## Hapln1 (Hyaluronan and proteoglycan link protein 1), Mus musculus [Q9QUP5]

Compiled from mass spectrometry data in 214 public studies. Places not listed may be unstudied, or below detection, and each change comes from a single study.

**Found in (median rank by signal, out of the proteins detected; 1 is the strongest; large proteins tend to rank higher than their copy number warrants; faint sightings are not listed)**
  nucleus pulposus | no. 23 of 4300 (1 study)
  ear dermis | no. 48 of 2000 (1 study)
  cochlea | no. 43 of 1500 (1 study)
  amniotic fluid | no. 86 of 530 (1 study)
  forepaw | no. 220 of 3500 (1 study)
  hippocampal graft (Homo sapiens with Mus musculus) | no. 440 of 7600 (1 study)
  thoracic aorta | no. 470 of 7900 (1 study)
  primary neurons | no. 620 of 9200 (1 study)
  midbrain | no. 500 of 5100 (1 study)
  hippocampus | no. 470 of 4100 (46 studies, middle half 390 to 660)
  somites | no. 710 of 7500 (1 study)
  anterior presomitic mesoderm | no. 730 of 7500 (1 study)
  hippocampal neurons | no. 770 of 7300 (2 studies, 600 to 940)
  striatum | no. 630 of 4700 (11 studies, middle half 560 to 760)
  thalamus | no. 860 of 8800 (1 study)
  blood plasma | no. 460 of 2400 (1 study)
  posterior presomitic mesoderm | no. 860 of 7400 (1 study)
  cerebellum | no. 630 of 3600 (11 studies, middle half 480 to 710)
  tendon | no. 640 of 3600 (1 study)
  cerebral cortex | no. 780 of 4500 (15 studies, middle half 600 to 1100)
  olfactory bulb | no. 700 of 3600 (3 studies, 490 to 1400)
  spinal cord | no. 670 of 3300 (6 studies, 230 to 1600)
  brain | no. 790 of 4400 (44 studies, middle half 560 to 960)
  aorta | no. 730 of 3600 (5 studies, 280 to 2900)
  cortex | no. 750 of 3400 (4 studies, 540 to 2200)
  head | no. 990 of 5800 (1 study)
  prefrontal cortex | no. 1000 of 5600 (4 studies, 810 to 1500)
  hippocampal CA pyramidal cell layer | no. 870 of 3800 (1 study)
  ventral tegmental area | no. 840 of 3200 (1 study)
  brainstem | no. 1100 of 5000 (2 studies, 310 to 1900)
  frontal cortex | no. 1200 of 5400 (2 studies, 440 to 1900)
  aortic root | no. 820 of 2400 (1 study)
  synovial fluid | no. 740 of 2000 (1 study)
  motor cortex | no. 780 of 2100 (1 study)
  medial prefrontal cortex | no. 880 of 2400 (1 study)
  hypothalamus | no. 1500 of 6200 (6 studies, 910 to 3400)
  right ventricle | no. 1300 of 4900 (1 study)
  forebrain | no. 810 of 1800 (1 study)
  MIN6 cells | no. 1900 of 8300 (1 study)
  cultured hippocampal neurons | no. 1400 of 4400 (1 study)
  caudate putamen | no. 830 of 1500 (1 study)
  trachea | no. 770 of 1300 (1 study)
  cortico-hippocampal neurons | no. 1400 of 3800 (1 study)
  nucleus accumbens | no. 1000 of 1700 (4 studies, 540 to 2700)
  hippocampal slice culture | no. 1100 of 1700 (1 study)
  cardiac outflow tract | no. 2200 of 6200 (1 study)
  dentate gyrus granule cell layer | no. 1700 of 3700 (1 study)
  cortical neurons | no. 1800 of 3300 (3 studies, 1500 to 1900)
  pancreatic islets | no. 2700 of 7200 (4 studies, 2200 to 3700)
  B16-F10 cells | no. 2800 of 7400 (1 study)
  glomerulus | no. 2800 of 7200 (2 studies, 2300 to 3300)
  blood myeloid cells | no. 2800 of 6000 (1 study)
  forearm bone | no. 3200 of 6400 (1 study)
  lung | no. 4000 of 9700 (1 study)
  colon (Mus musculus with Citrobacter rodentium) | no. 2900 of 4700 (1 study)
  dorsal root ganglion | no. 3400 of 6600 (2 studies, 2300 to 4600)
  heart left ventricle | no. 3200 of 5100 (1 study)
  kidney glomerulus | no. 4200 of 8800 (1 study)
  microglia | no. 4300 of 8500 (2 studies, 3200 to 5400)
  embryo head | no. 4100 of 7400 (1 study)
  astrocytes | no. 3800 of 6100 (1 study)
  glomeruli | no. 5200 of 9700 (1 study)
  large intestine | no. 4800 of 7300 (1 study)
  colon | no. 5400 of 8800 (1 study)

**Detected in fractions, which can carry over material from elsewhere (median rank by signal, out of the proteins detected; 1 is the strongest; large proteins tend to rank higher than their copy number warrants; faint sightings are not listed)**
  placenta, extracellular vesicles | no. 190 of 1200 (1 study)
  cancer-associated fibroblasts, culture medium | no. 340 of 3400 (1 study)
  cerebral cortex, cytosol | no. 540 of 8200 (1 study)
  hippocampus, cytosol | no. 570 of 7800 (1 study)
  spinal cord, insoluble fraction | no. 440 of 3800 (1 study)
  striatum, synaptosomes | no. 720 of 7800 (1 study)
  cerebral cortex, synaptosomes | no. 780 of 8100 (1 study)
  hippocampus, synaptosomes | no. 560 of 4000 (4 studies, 350 to 640)
  cortical neurons, membranes | no. 460 of 1900 (1 study)
  hippocampus, P2 membrane fraction | no. 560 of 2900 (1 study)
  forebrain, integral membranes | no. 460 of 1900 (1 study)
  hippocampus, FACS-sorted mossy fiber synaptosomes | no. 530 of 2400 (1 study)
  brain, synaptoneurosomes | no. 700 of 4300 (1 study)
  cerebral cortex, synaptic fraction | no. 460 of 1700 (1 study)
  striatum, synaptic membranes | no. 630 of 3000 (1 study)
  inferior colliculus, synaptosome-enriched P2 fraction | no. 800 of 4700 (1 study)
  brain, nucleus | no. 650 of 3100 (1 study)
  brain, membranes | no. 750 of 3900 (3 studies, 670 to 810)
  frontal cortex, synaptosomes | no. 710 of 2800 (1 study)
  brain, synaptic vesicles | no. 760 of 3100 (1 study)
  cerebellum, synaptic membranes | no. 760 of 3000 (1 study)
  cerebral cortex, synaptoneurosomes | no. 1400 of 8600 (1 study)
  hippocampus, synaptic membranes | no. 860 of 2900 (1 study)
  prefrontal cortex, synaptic membranes | no. 900 of 3100 (1 study)
  cortical neuron neurites, neurites | no. 1300 of 4500 (1 study)
  cortical neuron soma, soma | no. 1600 of 5800 (1 study)

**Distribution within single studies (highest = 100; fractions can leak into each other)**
  brain 100, liver 14, kidney 9
  hippocampus 100, cerebral cortex 55, cerebellum 35
  brain 100, kidney 80, liver 54
  brain 100, large intestine 12
  dorsal spinal cord 100, dorsal root ganglion 5, paw skin 3, sciatic nerve 2

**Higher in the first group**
  high-fat diet vs normal chow diet, in aorta arch of adult male Ldlr-/- mice: 1.6x (n=5)
  4 weeks vs 1 week of age, in brain of C57BL/6J mice: 5.7x (n=9)
  10 months vs 1 month old, wild type, in crude synaptic vesicle fraction from brains of mice: 1.7x (n=3)
  Adamts5 knockout vs wild type, in embryonic cardiac outflow tract of mice: 2.9x (n=7)
  neonatal vs normal-hearing adult, in cochleae of male BALB/c mice vs cochleae of adult male BALB/c mice: 520x (n=3)
  4 weeks vs 1 week of age, in kidney of C57BL/6J mice: 2.9x (n=10)
  APP NL-G-F knock-in vs wild type, 12 months old, in CD11b-positive microglia isolated from cerebrum of mice: 4.2x (n=3)
  high-fat diet, L-NAME and chronic hypoxia vs standard chow diet, in right ventricle of adult mice: 1.5x (n=4)

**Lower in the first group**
  day 15 vs day 13, in amniotic fluid of mouse fetuses: 3.7x (n=3)
  Pex2 knockout vs control, in cerebral cortex of 10-day-old mice: 1.6x (n=5)
  DSS colitis day 10 vs healthy, in decellularized extracellular matrix of colon from mice: 7.1x (n=5)
  DSS colitis day 38 vs healthy, in decellularized extracellular matrix of colon from mice: 9.2x (n=5)
  DSS colitis day 80 vs healthy, in decellularized extracellular matrix of colon from mice: 8.7x (n=5)
  4 weeks vs 1 week of age, in liver of C57BL/6J mice: quantified only in 1 week (n=10)

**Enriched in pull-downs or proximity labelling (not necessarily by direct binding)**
  astrocyte TurboID endfoot pull-down vs tdTomato control pull-down, both LPS-injected, in streptavidin pull-downs of biotinylated proteins from isolated cortical blood vessels of adult mice with astrocyte-specific AAV expression: 2.5x (n=3)
  anti-IgLON5 antibody-induced IgLON5 cluster proximity labeling vs control IgG labeling, in primary hippocampal neurons from wild-type neonatal mice cultured to DIV12, biotinylated by antibody-guided proximity labeling: 7.4x (n=4)

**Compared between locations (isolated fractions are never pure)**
  dentate gyrus granule cells vs CA pyramidal cells, in Mus musculus: 2.6x lower (n=2)
  distal vs proximal colon epithelium, in Mus musculus: 2.8x higher (n=4)
  dorsal spinal cord vs dorsal root ganglia, in Mus musculus: 16x higher (n=6)
  kidney vs brain, in Mus musculus: 11x lower (n=2)
  liver vs brain, in Mus musculus: 7.1x lower (n=2)
  liver vs brain, in Mus musculus: 1.9x lower (n=2)
  tendon vs central muscle, in soleus muscle of mice, dissected into parts: quantified only in tendon (n=4)
  tendon vs muscle-tendon junction, in soleus muscle of mice, dissected into parts: 20x higher (n=4)